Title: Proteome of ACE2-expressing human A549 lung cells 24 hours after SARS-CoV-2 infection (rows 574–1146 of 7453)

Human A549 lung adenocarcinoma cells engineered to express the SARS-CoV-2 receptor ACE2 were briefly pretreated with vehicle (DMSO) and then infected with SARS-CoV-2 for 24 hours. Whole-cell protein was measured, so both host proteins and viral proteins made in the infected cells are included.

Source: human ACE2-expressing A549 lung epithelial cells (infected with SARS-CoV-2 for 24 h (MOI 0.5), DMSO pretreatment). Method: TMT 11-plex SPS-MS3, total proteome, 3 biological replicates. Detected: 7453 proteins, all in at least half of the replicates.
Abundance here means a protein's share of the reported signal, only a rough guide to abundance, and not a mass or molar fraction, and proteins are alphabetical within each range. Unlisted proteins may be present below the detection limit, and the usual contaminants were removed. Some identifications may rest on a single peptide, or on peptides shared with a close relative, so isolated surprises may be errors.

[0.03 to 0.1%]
gene	protein_id
ABCE1	P61221
ACADM	P11310
ACAT1	P24752
ACE2	Q9BYF1
ACO2	Q99798
ACOT7	O00154
ACSL3	O95573
ACSL4	O60488
AFG3L2	Q9Y4W6
AHSA1	O95433
AK2	P54819
AK3	Q9UIJ7
ALCAM	Q13740
ALDH18A1	P54886
ALDH3A2	P51648
ALDH9A1	P49189
ANKFY1	Q9P2R3
ANXA11	P50995
ANXA6	P08133
ANXA7	P20073
AP1M1	Q9BXS5
AP3B1	O00203
ARL3	P36405
ARPC2	O15144
ARPC5	O15511
ATL3	Q6DD88
ATP5F1C	P36542
ATP5PB	P24539
ATP5PD	O75947
ATXN2	Q99700
BAIAP2L1	Q9UHR4
BLVRA	P53004
BLVRB	P30043
BOD1L1	Q8NFC6
CACYBP	Q9HB71
CAD	P27708
CALD1	Q05682
CAP2	P40123
CAPN1	P07384
CAPNS1	P04632
CARS1	P49589
CAV1	Q03135
CBX3	Q13185
CCAR1	Q8IX12
CD151	P48509
CDV3	Q9UKY7
CHD4	Q14839
CHMP4B	Q9H444
CHORDC1	Q9UHD1
CLIC1	O00299
CLTB	P09497
CNN2	Q99439
CNN3	Q15417
CNTN1	Q12860
CORO1B	Q9BR76
CPNE3	O75131
CRK	P46108
CSTB	P04080
CYRIB	Q9NUQ9
DAP3	P51398
DBI	P07108
DCTN2	Q13561
DDX19B	Q9UMR2
DDX23	Q9BUQ8
DDX6	P26196
DHX29	Q7Z478
DHX30	Q7L2E3
DIS3	Q9Y2L1
DNAJA1	P31689
DNAJA2	O60884
DNAJB1	P25685
DNAJC7	Q99615
DNAJC9	Q8WXX5
DNM1L	O00429
DSTN	P60981
DTYMK	P23919
DYNLL1	P63167
EEF1B2	P24534
EHD1	Q9H4M9
EHD2	Q9NZN4
EIF2AK2	P19525
EIF2S1	P05198
EIF3H	O15372
EIF3J	O75822
EIF4G2	P78344
EIF5	P55010
ELAVL1	Q15717
ELOB	Q15370
EML4	Q9HC35
ENAH	Q8N8S7
EPB41L2	O43491
EPS8L2	Q9H6S3
ERH	P84090
ESD	P10768
ESYT1	Q9BSJ8
FDPS	P14324
FH	P07954
FLOT2	Q14254
FUBP3	Q96I24
GATD3	P0DPI2
GBE1	Q04446
GDI1	P31150
GMPS	P49915
GNAI2	P04899
GNAS	Q5JWF2
GOPC	Q9HD26
GRHPR	Q9UBQ7
GRPEL1	Q9HAV7
GSS	P48637
GSTK1	Q9Y2Q3
GSTO1	P78417
GSTP1	P09211
HGS	O14964
HIP1	O00291
HMGA1	P17096
HMGB3	O15347
HNRNPD	Q14103
HNRNPDL	O14979
HNRNPH1	P31943
HTATSF1	O43719
IDH2	P48735
IDH3B	O43837
IGF2BP1	Q9NZI8
IGF2BP3	O00425
IKBIP	Q70UQ0
INA	Q16352
IPO5	O00410
ITGA2	P17301
ITGAV	P06756
JUP	P14923
KIFBP	Q96EK5
LACTB	P83111
LAMB1	P07942
LIMCH1	Q9UPQ0
LMO7	Q8WWI1
LRRC47	Q8N1G4
MAPRE1	Q15691
MCM2	P49736
MCM4	P33991
MSH6	P52701
MTUS1	Q9ULD2
MYO6	Q9UM54
NAA10	P41227
NANS	Q9NR45
NAP1L4	Q99733
NAT10	Q9H0A0
NCAPD2	Q15021
NDUFS1	P28331
NFKB2	Q00653
NIBAN2	Q96TA1
NIT2	Q9NQR4
NNMT	P40261
NOLC1	Q14978
NOP2	P46087
NUP98	P52948
OSBP	P22059
PARP4	Q9UKK3
PARVA	Q9NVD7
PDCD5	O14737
PDHA1	P08559
PDIA6	Q15084
PDLIM1	O00151
PEBP1	P30086
PGRMC2	O15173
PHB1	P35232
PHB2	Q99623
PHPT1	Q9NRX4
PITRM1	Q5JRX3
PLA2G4A	P47712
PLAA	Q9Y263
PLS1	Q14651
PNPT1	Q8TCS8
POLR2A	P24928
PPP5C	P53041
PRDX3	P30048
PRKCSH	P14314
PRPF40A	O75400
PRPS2	P11908
PRRC2C	Q9Y520
PSAP	P07602
PSIP1	O75475
PSMA3	P25788
PSMA4	P25789
PSMA5	P28066
PSMA6	P60900
PSMD12	O00232
PSMD13	Q9UNM6
PSMD5	Q16401
PSMD6	Q15008
PTBP3	O95758
PTMA	P06454
PTPA	Q15257
RAB14	P61106
RAD23B	P54727
RALY	Q9UKM9
RAN	P62826
RANBP1	P43487
RANGAP1	P46060
RBBP7	Q16576
RBM14	Q96PK6
RCN2	Q14257
RHOC	P08134
RNH1	P13489
RPA1	P27694
RPL11	P62913
RPL12	P30050
RPL17	P18621
RPL18	Q07020
RPL19	P84098
RPL23	P62829
RPL26	P61254
RPL28	P46779
RPL32	P62910
RPL37A	P61513
RPL7	P18124
RPLP2	P05387
RPS15A	P62244
RPS16	P62249
RPS20	P60866
RPS27	P42677
RPS5	P46782
RPS6KA3	P51812
RUVBL2	Q9Y230
SART3	Q15020
SBDS	Q9Y3A5
SDF4	Q9BRK5
SDHA	P31040
SEC23A	Q15436
SEC24C	P53992
SEPTIN11	Q9NVA2
SF3A3	Q12874
SH3PXD2B	A1X283
SHMT2	P34897
SKP1	P63208
SLC12A2	P55011
SLC25A1	P53007
SLC25A13	Q9UJS0
SLC25A3	Q00325
SLC25A5	P05141
SLTM	Q9NWH9
SMS	P52788
SNRNP70	P08621
SNRPD2	P62316
SNX1	Q13596
SNX2	O60749
SNX6	Q9UNH7
SPR	P35270
SPTBN2	O15020
SRRM2	Q9UQ35
STAU1	O95793
SUB1	P53999
SUCLG1	P53597
SUGT1	Q9Y2Z0
SUPT5H	O00267
SWAP70	Q9UH65
SYNCRIP	O60506
TARDBP	Q13148
TBCE	Q15813
TFAM	Q00059
THOP1	P52888
TMOD3	Q9NYL9
TMPO	P42166
TNPO1	Q92973
TP53BP1	Q12888
TP53I3	Q53FA7
TPM2	P07951
TPM4	P67936
TUBA4A	P68366
TUBB6	Q9BUF5
TXNDC5	Q8NBS9
UBA6	A0AVT1
UBAP2L	Q14157
UBTF	P17480
UFL1	O94874
UGGT1	Q9NYU2
UMPS	P11172
UPF1	Q92900
UQCRC2	P22695
UQCRFS1	P47985
UTRN	P46939
VARS1	P26640
VPS13C	Q709C8
WARS1	P23381
WDR82	Q6UXN9
XPO7	Q9UIA9
XRN2	Q9H0D6
YBX3	P16989
YWHAH	Q04917
ZC3HAV1	Q7Z2W4

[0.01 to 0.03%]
gene_name	protein_id
AACS	Q86V21
ABCC3	O15438
ABCF1	Q8NE71
ABCF2	Q9UG63
ACBD3	Q9H3P7
ACTR2	P61160
ACTR3	P61158
ADAM10	O14672
ADK	P55263
ADRM1	Q16186
AGFG1	P52594
AGK	Q53H12
AHCYL2	Q96HN2
AKAP13	Q12802
ALDH1B1	P30837
ANXA13	P27216
AP3D1	O14617
APEX1	P27695
API5	Q9BZZ5
ARCN1	P48444
ARPC1B	O15143
ARPC3	O15145
ATP2A3	Q93084
ATP2B1	P20020
ATP5PO	P48047
ATP6V1A	P38606
BAZ1B	Q9UIG0
BTF3	P20290
CA12	O43570
CAPZA1	P52907
CAT	P04040
CBX1	P83916
CCDC6	Q16204
CD109	Q6YHK3
CD2AP	Q9Y5K6
CD38	P28907
CD55	P08174
CDK1	P06493
CIAPIN1	Q6FI81
CLPX	O76031
CNOT1	A5YKK6
CNPY2	Q9Y2B0
COPG2	Q9UBF2
COPS4	Q9BT78
COX5B	P10606
CPD	O75976
CPT2	P23786
CRKL	P46109
CSK	P41240
CSNK2A1	P68400
CSTF2T	Q9H0L4
CTBP2	P56545
CTNNA2	P26232
DBNL	Q9UJU6
DDX27	Q96GQ7
DECR1	Q16698
DEK	P35659
DLST	P36957
DNAJC8	O75937
DNM1	Q05193
DNM2	P50570
DSG2	Q14126
DST	Q03001
DYNC1I2	Q13409
ECHS1	P30084
EGFR	P00533
EIF2A	Q9BY44
EIF3D	O15371
EIF3E	P60228
EIF3K	Q9UBQ5
EIF4A1	P60842
EIF4H	Q15056
ERLIN1	O75477
ERLIN2	O94905
ERP29	P30040
ERP44	Q9BS26
ESYT2	A0FGR8
ETF1	P62495
ETHE1	O95571
EXOSC10	Q01780
FAM50A	Q14320
FBL	P22087
FEN1	P39748
FHL2	Q14192
FTSJ3	Q8IY81
GBF1	Q92538
GCLM	P48507
GEMIN5	Q8TEQ6
GFPT2	O94808
GFUS	Q13630
GGT1	P19440
GLG1	Q92896
GLRX	P35754
GNA13	Q14344
GPD2	P43304
GRSF1	Q12849
GSN	P06396
H1-2	P16403
H1-4	P10412
H2AC7	P20671
H2BC26	Q8N257
HARS1	P12081
HECTD1	Q9ULT8
HINT1	P49773
HMGB2	P26583
HMOX2	P30519
HNRNPA0	Q13151
HNRNPLL	Q8WVV9
HP1BP3	Q5SSJ5
HPRT1	P00492
HSDL2	Q6YN16
HTATIP2	Q9BUP3
IFT27	Q9BW83
IGF2R	P11717
ILF2	Q12905
IPO9	Q96P70
IST1	P53990
ITGB5	P18084
JPT1	Q9UK76
KLC2	Q9H0B6
KPNA2	P52292
LIMA1	Q9UHB6
LPP	Q93052
LUZP1	Q86V48
M6PR	P20645
MAD1L1	Q9Y6D9
MAGOHB	Q96A72
MAP7	Q14244
MAPK1	P28482
MARS1	P56192
MCCC2	Q9HCC0
MCM5	P33992
MCM7	P33993
ME1	P48163
MIA3	Q5JRA6
MLEC	Q14165
MRPL39	Q9NYK5
MRPS22	P82650
MRPS23	Q9Y3D9
MSH2	P43246
MTA2	O94776
MTREX	P42285
MYG1	Q9HB07
MYL6	P60660
MYO1E	Q12965
NAP1L1	P55209
NAXE	Q8NCW5
NCKAP1	Q9Y2A7
NEDD8	Q15843
NHERF1	O14745
NHLRC2	Q8NBF2
NIPSNAP2	O75323
NKRF	O15226
NMT1	P30419
NOMO2	Q5JPE7
NOP58	Q9Y2X3
NSFL1C	Q9UNZ2
NUCB1	Q02818
NUCB2	P80303
NUDT5	Q9UKK9
NUP205	Q92621
OGA	O60502
OPA1	O60313
OPTN	Q96CV9
P4HA1	P13674
PACSIN2	Q9UNF0
PAICS	P22234
PAK2	Q13177
PALS2	Q9NZW5
PBDC1	Q9BVG4
PDCD6	O75340
PDXDC1	Q6P996
PES1	O00541
PFN2	P35080
PLOD2	O00469
PNN	Q9H307
PON2	Q15165
PPA1	Q15181
PPID	Q08752
PPIL1	Q9Y3C6
PPP6R3	Q5H9R7
PRKACB	P22694
PRKAR2A	P13861
PRKCA	P17252
PRP4K	Q13523
PRPF4	O43172
PRPF6	O94906
PRRC1	Q96M27
PSMA2	P25787
PSMB1	P20618
PSMB5	P28074
PSMB7	Q99436
PSMC4	P43686
PSMD4	P55036
PSMD8	P48556
PSPC1	Q8WXF1
PTGES2	Q9H7Z7
PTMS	P20962
PUM1	Q14671
QARS1	P47897
RAB10	P61026
RAB7A	P51149
RAB8A	P61006
RAC1	P63000
RBM10	P98175
RBM39	Q14498
REEP5	Q00765
RHEB	Q15382
RNF40	O75150
RPA3	P35244
RPAP3	Q9H6T3
RPL15	P61313
RPL22	P35268
RPL30	P62888
RPL35	P42766
RPL36A	P83881
RPLP1	P05386
RPS12	P25398
RPS23	P62266
RPS28	P62857
RRP12	Q5JTH9
RTRAF	Q9Y224
S100A13	Q99584
SAFB2	Q14151
SARNP	P82979
SARS1	P49591
SART1	O43290
SCRN1	Q12765
SDCBP	O00560
SEC23B	Q15437
SGTA	O43765
SH3BGRL	O75368
SHMT1	P34896
SLC25A24	Q6NUK1
SLFN5	Q08AF3
SMARCA5	O60264
SNRPA	P09012
SNRPB2	P08579
SPART	Q8N0X7
SPECC1	Q5M775
SQSTM1	Q13501
SRI	P30626
SRSF3	P84103
SRSF6	Q13247
SRSF9	Q13242
SSBP1	Q04837
STUB1	Q9UNE7
SUCLA2	Q9P2R7
TBCD	Q9BTW9
TCERG1	O14776
TECR	Q9NZ01
TES	Q9UGI8
TFG	Q92734
TIMM50	Q3ZCQ8
TM9SF3	Q9HD45
TMED10	P49755
TMX1	Q9H3N1
TNFAIP2	Q03169
TNPO3	Q9Y5L0
TOR1AIP1	Q5JTV8
TRIM16	O95361
TRIM47	Q96LD4
TRMT6	Q9UJA5
TSN	Q15631
TXLNA	P40222
TXNDC17	Q9BRA2
TXNL1	O43396
U2AF2	P26368
UBQLN2	Q9UHD9
UGP2	Q16851
UNC45A	Q9H3U1
UQCRB	P14927
USO1	O60763
VBP1	P61758
VPS26A	O75436
WASHC2A	Q641Q2
WASHC5	Q12768
XPNPEP1	Q9NQW7
YKT6	O15498
YLPM1	P49750
ZC3H18	Q86VM9
ZC3H4	Q9UPT8
ZFR	Q96KR1
ZNF185	O15231